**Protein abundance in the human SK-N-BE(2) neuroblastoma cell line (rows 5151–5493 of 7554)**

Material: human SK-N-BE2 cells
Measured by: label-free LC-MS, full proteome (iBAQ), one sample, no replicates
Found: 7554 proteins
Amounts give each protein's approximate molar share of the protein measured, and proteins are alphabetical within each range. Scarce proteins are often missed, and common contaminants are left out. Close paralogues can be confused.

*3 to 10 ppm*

| gene | name |
| --- | --- |
| ABHD17B | Alpha/beta hydrolase domain-containing protein 17B |
| ABL1 | Tyrosine-protein kinase ABL1 |
| ACAP1 | Arf-GAP with coiled-coil, ANK repeat and PH domain-containing protein 1 |
| ADAT3 | Probable inactive tRNA-specific adenosine deaminase-like protein 3 |
| ADGRL1 | Adhesion G protein-coupled receptor L1 |
| AGA | N(4)-(beta-N-acetylglucosaminyl)-L-asparaginase |
| AKAP17A | A-kinase anchor protein 17A |
| AKT2 | RAC-beta serine/threonine-protein kinase |
| ALKBH2 | DNA oxidative demethylase ALKBH2 |
| AMPD3 | AMP deaminase 3 |
| ANKS1A | Ankyrin repeat and SAM domain-containing protein 1A |
| APBA2 | Amyloid-beta A4 precursor protein-binding family A member 2 |
| APOL2 | Apolipoprotein L2 |
| ARHGAP42 | Rho GTPase-activating protein 42 |
| ARID1B | AT-rich interactive domain-containing protein 1B |
| ARL6IP4 | ADP-ribosylation factor-like protein 6-interacting protein 4 |
| ASPM | Abnormal spindle-like microcephaly-associated protein |
| ATG101 | Autophagy-related protein 101 |
| ATP6V1F | V-type proton ATPase subunit F |
| ATR | Serine/threonine-protein kinase ATR |
| ATRN | Attractin |
| AURKA | Aurora kinase A |
| BAG4 | BAG family molecular chaperone regulator 4 |
| BCAR1 | Breast cancer anti-estrogen resistance protein 1 |
| BNIP3 | BCL2/adenovirus E1B 19 kDa protein-interacting protein 3 |
| BPIFB1 | BPI fold-containing family B member 1 |
| BRD8 | Bromodomain-containing protein 8 |
| C15orf39 | Uncharacterized protein C15orf39 |
| C3orf38 | Uncharacterized protein C3orf38 |
| CASP7 | Caspase-7 |
| CBLB | E3 ubiquitin-protein ligase CBL-B |
| CBX2 | Chromobox protein homolog 2 |
| CBX4 | E3 SUMO-protein ligase CBX4 |
| CCDC117 | Coiled-coil domain-containing protein 117 |
| CCDC91 | Coiled-coil domain-containing protein 91 |
| CCDC92 | Coiled-coil domain-containing protein 92 |
| CD151 | CD151 antigen |
| CDC37L1 | Hsp90 co-chaperone Cdc37-like 1 |
| CDC45 | Cell division control protein 45 homolog |
| CDK17 | Cyclin-dependent kinase 17 |
| CDR2 | Cerebellar degeneration-related protein 2 |
| CENPF | Centromere protein F |
| CEP43 | Centrosomal protein 43 |
| CEP85 | Centrosomal protein of 85 kDa |
| CGN | Cingulin |
| CHD7 | Chromodomain-helicase-DNA-binding protein 7 |
| CHPT1 | Cholinephosphotransferase 1 |
| CIZ1 | Cip1-interacting zinc finger protein |
| CKAP2 | Cytoskeleton-associated protein 2 |
| COX18 | Cytochrome c oxidase assembly protein COX18, mitochondrial |
| CPNE2 | Copine-2 |
| CYP20A1 | Cytochrome P450 20A1 |
| D2HGDH | D-2-hydroxyglutarate dehydrogenase, mitochondrial |
| DDX56 | Probable ATP-dependent RNA helicase DDX56 |
| DENND4C | DENN domain-containing protein 4C |
| DGCR6L/DGCR6 | Protein DGCR6L |
| DGKH | Diacylglycerol kinase eta |
| DHRS13 | Dehydrogenase/reductase SDR family member 13 |
| DHRS7B | Dehydrogenase/reductase SDR family member 7B |
| DHRSX | Polyprenol dehydrogenase |
| DHX33 | ATP-dependent RNA helicase DHX33 |
| DHX35 | Probable ATP-dependent RNA helicase DHX35 |
| DIAPH3 | Protein diaphanous homolog 3 |
| DIP2A | Disco-interacting protein 2 homolog A |
| DOCK11 | Dedicator of cytokinesis protein 11 |
| DPAGT1 | UDP-N-acetylglucosamine--dolichyl-phosphate N-acetylglucosaminephosphotransferase |
| DPP6 | A-type potassium channel modulatory protein DPP6 |
| DXO | Decapping and exoribonuclease protein |
| DYM | Dymeclin |
| E2F4 | Transcription factor E2F4 |
| EBAG9 | Receptor-binding cancer antigen expressed on SiSo cells |
| ECD | Protein ecdysoneless homolog |
| EDEM3 | ER degradation-enhancing alpha-mannosidase-like protein 3 |
| EED | Polycomb protein EED |
| EEF1A2 | Elongation factor 1-alpha 2 |
| EHBP1 | EH domain-binding protein 1 |
| EPC1 | Enhancer of polycomb homolog 1 |
| EPDR1 | Mammalian ependymin-related protein 1 |
| ERCC4 | DNA repair endonuclease XPF |
| ERMP1 | Endoplasmic reticulum metallopeptidase 1 |
| ESS2 | Splicing factor ESS-2 homolog |
| ETS1 | Protein C-ets-1 |
| F2R | Proteinase-activated receptor 1 |
| FAM120C | Constitutive coactivator of PPAR-gamma-like protein 2 |
| FAR2 | Fatty acyl-CoA reductase 2 |
| FBXL12 | F-box/LRR-repeat protein 12 |
| FBXO30 | F-box only protein 30 |
| FGD3 | FYVE, RhoGEF and PH domain-containing protein 3 |
| FRMD3 | FERM domain-containing protein 3 |
| FUT11 | GDP-fucose protein O-fucosyltransferase 4 |
| GALC | Galactocerebrosidase |
| GALNT1 | Polypeptide N-acetylgalactosaminyltransferase 1 |
| GCC2 | GRIP and coiled-coil domain-containing protein 2 |
| GDE1 | Glycerophosphodiester phosphodiesterase 1 |
| GGA3 | ADP-ribosylation factor-binding protein GGA3 |
| GGT7 | Glutathione hydrolase 7 |
| GID8 | Glucose-induced degradation protein 8 homolog |
| GLI2 | Zinc finger protein GLI2 |
| GMIP | GEM-interacting protein |
| GNPDA2 | Glucosamine-6-phosphate deaminase 2 |
| GOLGB1 | Golgin subfamily B member 1 |
| GOLT1B | Vesicle transport protein GOT1B |
| GORAB | RAB6-interacting golgin |
| HAGHL | Hydroxyacylglutathione hydrolase-like protein |
| HAUS2 | HAUS augmin-like complex subunit 2 |
| HAUS6 | HAUS augmin-like complex subunit 6 |
| HDHD3 | Haloacid dehalogenase-like hydrolase domain-containing protein 3 |
| HEATR6 | HEAT repeat-containing protein 6 |
| HECTD4 | Probable E3 ubiquitin-protein ligase HECTD4 |
| HERC1 | Probable E3 ubiquitin-protein ligase HERC1 |
| HLA-C | HLA class I histocompatibility antigen, C alpha chain |
| HSPBAP1 | HSPB1-associated protein 1 |
| IFNGR1 | Interferon gamma receptor 1 |
| IGFBP4 | Insulin-like growth factor-binding protein 4 |
| INO80C | INO80 complex subunit C |
| INSM1 | Insulinoma-associated protein 1 |
| IQGAP3 | Ras GTPase-activating-like protein IQGAP3 |
| ITGA2 | Integrin alpha-2 |
| ITGA6 | Integrin alpha-6 |
| JUNB | Transcription factor JunB |
| KANK2 | KN motif and ankyrin repeat domain-containing protein 2 |
| KCTD9 | BTB/POZ domain-containing protein KCTD9 |
| KDM8 | Bifunctional peptidase and arginyl-hydroxylase JMJD5 |
| KHNYN | Protein KHNYN |
| KIAA1549 | UPF0606 protein KIAA1549 |
| KIF1C | Kinesin-like protein KIF1C |
| KIF20A | Kinesin-like protein KIF20A |
| KIF23 | Kinesin-like protein KIF23 |
| KLHL22 | Kelch-like protein 22 |
| KPNA5 | Importin subunit alpha-6 |
| LACTB | Serine beta-lactamase-like protein LACTB, mitochondrial |
| LCMT2 | tRNA wybutosine-synthesizing protein 4 |
| LDLR | Low-density lipoprotein receptor |
| LENG8 | Leukocyte receptor cluster member 8 |
| LIX1L | LIX1-like protein |
| LMTK2 | Serine/threonine-protein kinase LMTK2 |
| LRRTM1 | Leucine-rich repeat transmembrane neuronal protein 1 |
| MAML2 | Mastermind-like protein 2 |
| MAN1A2 | Mannosyl-oligosaccharide 1,2-alpha-mannosidase IB |
| MAP3K7 | Mitogen-activated protein kinase kinase kinase 7 |
| MAST1 | Microtubule-associated serine/threonine-protein kinase 1 |
| MAU2 | MAU2 chromatid cohesion factor homolog |
| MELK | Maternal embryonic leucine zipper kinase |
| METAP2 | Methionine aminopeptidase 2 |
| MFSD10 | Major facilitator superfamily domain-containing protein 10 |
| MGAT5 | Alpha-1,6-mannosylglycoprotein 6-beta-N-acetylglucosaminyltransferase A |
| MICALL1 | MICAL-like protein 1 |
| MICU2 | Calcium uptake protein 2, mitochondrial |
| MIEF1 | Mitochondrial dynamics protein MIEF1 |
| MIER1 | Mesoderm induction early response protein 1 |
| MLXIP | MLX-interacting protein |
| MORC3 | MORC family CW-type zinc finger protein 3 |
| MOSPD2 | Motile sperm domain-containing protein 2 |
| MPHOSPH10 | U3 small nucleolar ribonucleoprotein protein MPP10 |
| MPP1 | 55 kDa erythrocyte membrane protein |
| MRPS14 | Small ribosomal subunit protein uS14m |
| MSL2 | E3 ubiquitin-protein ligase MSL2 |
| MTA3 | Metastasis-associated protein MTA3 |
| MTFMT | Methionyl-tRNA formyltransferase, mitochondrial |
| MTMR3 | Phosphatidylinositol-3,5-bisphosphate 3-phosphatase MTMR3 |
| MTO1 | 5-taurinomethyluridine-[tRNA] synthase subunit MTO1, mitochondrial |
| MTRR | Methionine synthase reductase |
| MZT2A/MZT2B | Mitotic-spindle organizing protein 2A |
| NAA40 | N-alpha-acetyltransferase 40 |
| NADK | NAD kinase |
| NADSYN1 | Glutamine-dependent NAD(+) synthetase |
| NCOA2 | Nuclear receptor coactivator 2 |
| NCR3LG1 | Natural cytotoxicity triggering receptor 3 ligand 1 |
| NDUFAF6 | NADH dehydrogenase (ubiquinone) complex I, assembly factor 6 |
| NLGN2/NLGN1 | Neuroligin-2 |
| NLRX1 | NLR family member X1 |
| NOL8 | Nucleolar protein 8 |
| NOP14 | Nucleolar protein 14 |
| NSRP1 | Nuclear speckle splicing regulatory protein 1 |
| NSUN6 | tRNA (cytosine(72)-C(5))-methyltransferase NSUN6 |
| NUDT8 | Mitochondrial coenzyme A diphosphatase NUDT8 |
| NUP85 | Nuclear pore complex protein Nup85 |
| ODR4 | Protein odr-4 homolog |
| OGFRL1 | Opioid growth factor receptor-like protein 1 |
| OS9 | Protein OS-9 |
| OSBPL2 | Oxysterol-binding protein-related protein 2 |
| OSBPL5 | Oxysterol-binding protein-related protein 5 |
| OSGEPL1 | tRNA N6-adenosine threonylcarbamoyltransferase, mitochondrial |
| OSTF1 | Osteoclast-stimulating factor 1 |
| P4HA2 | Prolyl 4-hydroxylase subunit alpha-2 |
| PANK3 | Pantothenate kinase 3 |
| PARP12 | Protein mono-ADP-ribosyltransferase PARP12 |
| PARS2 | Probable proline--tRNA ligase, mitochondrial |
| PARVG | Gamma-parvin |
| PBLD | Phenazine biosynthesis-like domain-containing protein |
| PCDH1 | Protocadherin-1 |
| PCDHGC3 | Protocadherin gamma-C3 |
| PCSK1N | ProSAAS |
| PDZD8 | PDZ domain-containing protein 8 |
| PEX1 | Peroxisomal ATPase PEX1 |
| PIK3CA | Phosphatidylinositol 4,5-bisphosphate 3-kinase catalytic subunit alpha isoform |
| PIP5K1C | Phosphatidylinositol 4-phosphate 5-kinase type-1 gamma |
| PKMYT1 | Membrane-associated tyrosine- and threonine-specific cdc2-inhibitory kinase |
| PLCB2 | 1-phosphatidylinositol 4,5-bisphosphate phosphodiesterase beta-2 |
| PLCG2 | 1-phosphatidylinositol 4,5-bisphosphate phosphodiesterase gamma-2 |
| PLPP2 | Phospholipid phosphatase 2 |
| PNISR | Arginine/serine-rich protein PNISR |
| POF1B | Protein POF1B |
| POGK | Pogo transposable element with KRAB domain |
| POP5 | Ribonuclease P/MRP protein subunit POP5 |
| POT1 | Protection of telomeres protein 1 |
| POU3F2/POU3F3/POU5F1/… | POU domain, class 3, transcription factor 2 |
| PPM1E | Protein phosphatase 1E |
| PPP3CB | Serine/threonine-protein phosphatase 2B catalytic subunit beta isoform |
| PPP3CC | Serine/threonine-protein phosphatase 2B catalytic subunit gamma isoform |
| PPP3R1 | Calcineurin subunit B type 1 |
| PRDM15 | PR domain zinc finger protein 15 |
| PRKAR1A | cAMP-dependent protein kinase type I-alpha regulatory subunit |
| PTDSS2 | Phosphatidylserine synthase 2 |
| QSER1 | Glutamine and serine-rich protein 1 |
| RAB31 | Ras-related protein Rab-31 |
| RAB3C | Ras-related protein Rab-3C |
| RAB44 | Ras-related protein Rab-44 |
| RAD1 | Cell cycle checkpoint protein RAD1 |
| RAD51C | DNA repair protein RAD51 homolog 3 |
| RBM5 | RNA-binding protein 5 |
| RCHY1 | RING finger and CHY zinc finger domain-containing protein 1 |
| RCL1 | RNA 3'-terminal phosphate cyclase-like protein |
| RECQL5 | ATP-dependent DNA helicase Q5 |
| RET | Proto-oncogene tyrosine-protein kinase receptor Ret |
| RETSAT | All-trans-retinol 13,14-reductase |
| RGS5 | Regulator of G-protein signaling 5 |
| RHBDF2 | Inactive rhomboid protein 2 |
| RIOK2 | Serine/threonine-protein kinase RIO2 |
| RMI1 | RecQ-mediated genome instability protein 1 |
| RNF25 | E3 ubiquitin-protein ligase RNF25 |
| RPS19BP1 | Active regulator of SIRT1 |
| RPS4Y1 | Small ribosomal subunit protein eS4, Y isoform 1 |
| RUSC1 | AP-4 complex accessory subunit RUSC1 |
| RWDD2B | RWD domain-containing protein 2B |
| RXRA/RXRG | Retinoic acid receptor RXR-alpha |
| S100A16 | Protein S100-A16 |
| SAPCD2 | Suppressor APC domain-containing protein 2 |
| SCARF2 | Scavenger receptor class F member 2 |
| SCML2 | Sex comb on midleg-like protein 2 |
| SDC4 | Syndecan-4 |
| SDCCAG8 | Serologically defined colon cancer antigen 8 |
| SDSL | Serine dehydratase-like |
| SELENBP1 | Methanethiol oxidase |
| SEMA4B | Semaphorin-4B |
| SEMA4C | Semaphorin-4C |
| SETD1A | Histone-lysine N-methyltransferase SETD1A |
| SETMAR | Histone-lysine N-methyltransferase SETMAR |
| SH3BP5L | SH3 domain-binding protein 5-like |
| SHARPIN | Sharpin |
| SHC3 | SHC-transforming protein 3 |
| SIDT2 | SID1 transmembrane family member 2 |
| SIKE1 | Suppressor of IKBKE 1 |
| SIPA1 | Signal-induced proliferation-associated protein 1 |
| SIRT2 | NAD-dependent protein deacetylase sirtuin-2 |
| SLC19A2 | Thiamine transporter 1 |
| SLC26A2 | Sulfate transporter |
| SLC27A3 | Long-chain fatty acid transport protein 3 |
| SLC44A1 | Choline transporter-like protein 1 |
| SLC4A2 | Anion exchange protein 2 |
| SLC67A1 | Solute carrier family 67 member A1 |
| SLC6A15 | Sodium-dependent neutral amino acid transporter B(0)AT2 |
| SLC7A6OS | Probable RNA polymerase II nuclear localization protein SLC7A6OS |
| SMC5 | Structural maintenance of chromosomes protein 5 |
| SMC6 | Structural maintenance of chromosomes protein 6 |
| SMG5 | Nonsense-mediated mRNA decay factor SMG5 |
| SMUG1 | Single-strand selective monofunctional uracil DNA glycosylase |
| SNX11 | Sorting nexin-11 |
| SNX14 | Sorting nexin-14 |
| SORCS1 | VPS10 domain-containing receptor SorCS1 |
| SPA17 | Sperm surface protein Sp17 |
| SPATA33 | Spermatogenesis-associated protein 33 |
| SPG21 | Maspardin |
| SPTY2D1 | Protein SPT2 homolog |
| SRCIN1 | SRC kinase signaling inhibitor 1 |
| SREBF2 | Sterol regulatory element-binding protein 2 |
| STARD4 | StAR-related lipid transfer protein 4 |
| STEAP3 | Metalloreductase STEAP3 |
| STK11 | Serine/threonine-protein kinase STK11 |
| STXBP4 | Syntaxin-binding protein 4 |
| SUPT20H | Transcription factor SPT20 homolog |
| SYNE3 | Nesprin-3 |
| SYNJ1 | Synaptojanin-1 |
| SYNRG | Synergin gamma |
| TAOK1 | Serine/threonine-protein kinase TAO1 |
| TFAP2B | Transcription factor AP-2-beta |
| TGM2 | Protein-glutamine gamma-glutamyltransferase 2 |
| THUMPD2 | U6 snRNA (guanine-N(2))-methyltransferase THUMPD2 |
| TLK1 | Serine/threonine-protein kinase tousled-like 1 |
| TMEM126B | Complex I assembly factor TMEM126B, mitochondrial |
| TMEM135 | Transmembrane protein 135 |
| TMEM161A | Transmembrane protein 161A |
| TMEM168 | Transmembrane protein 168 |
| TMEM181 | Transmembrane protein 181 |
| TMEM201 | Transmembrane protein 201 |
| TMEM256 | Transmembrane protein 256 |
| TMEM63A | Mechanosensitive cation channel TMEM63A |
| TMEM63B | Mechanosensitive cation channel TMEM63B |
| TNRC18 | Trinucleotide repeat-containing gene 18 protein |
| TRBC1/TRBC2 | T cell receptor beta constant 1 |
| TREX1 | Three-prime repair exonuclease 1 |
| TRIM15 | E3 ubiquitin-protein ligase TRIM15 |
| TRIM16 | Tripartite motif-containing protein 16 |
| TRIM32 | E3 ubiquitin-protein ligase TRIM32 |
| TRIT1 | tRNA dimethylallyltransferase |
| TRMT10A | tRNA methyltransferase 10 homolog A |
| TSPAN14 | Tetraspanin-14 |
| TTC33 | Tetratricopeptide repeat protein 33 |
| TTF2 | Transcription termination factor 2 |
| TUT7 | Terminal uridylyltransferase 7 |
| TXNDC16 | Thioredoxin domain-containing protein 16 |
| UBE3D | E3 ubiquitin-protein ligase E3D |
| UBR3 | E3 ubiquitin-protein ligase UBR3 |
| UHRF2 | E3 ubiquitin-protein ligase UHRF2 |
| UQCC5 | Ubiquinol-cytochrome c reductase complex assembly factor 5 |
| USP22 | Ubiquitin carboxyl-terminal hydrolase 22 |
| VANGL2 | Vang-like protein 2 |
| VEZF1 | Vascular endothelial zinc finger 1 |
| VPS50 | Syndetin |
| WDR41 | WD repeat-containing protein 41 |
| WDR7 | WD repeat-containing protein 7 |
| WDR81 | WD repeat-containing protein 81 |
| WWP2 | NEDD4-like E3 ubiquitin-protein ligase WWP2 |
| XXYLT1 | Xyloside xylosyltransferase 1 |
| ZBTB21 | Zinc finger and BTB domain-containing protein 21 |
| ZC3H7B | Zinc finger CCCH domain-containing protein 7B |
| ZCCHC9 | Zinc finger CCHC domain-containing protein 9 |
| ZDHHC5 | Palmitoyltransferase ZDHHC5 |
| ZDHHC6 | Palmitoyltransferase ZDHHC6 |
| ZFC3H1 | Zinc finger C3H1 domain-containing protein |
| ZFTRAF1 | Zinc finger TRAF-type-containing protein 1 |
| ZFYVE16 | Zinc finger FYVE domain-containing protein 16 |
| ZFYVE27 | Protrudin |
| ZGPAT | Zinc finger CCCH-type with G patch domain-containing protein |
| ZMYM4 | Zinc finger MYM-type protein 4 |
| ZNF219 | Zinc finger protein 219 |
| ZNF316 | Zinc finger protein 316 |
| ZNF358 | Zinc finger protein 358 |
| ZNF574 | Zinc finger protein 574 |
| ZNF579 | Zinc finger protein 579 |
| ZNF592 | Zinc finger protein 592 |
| ZNRF2 | E3 ubiquitin-protein ligase ZNRF2 |
| ZSWIM8 | Zinc finger SWIM domain-containing protein 8 |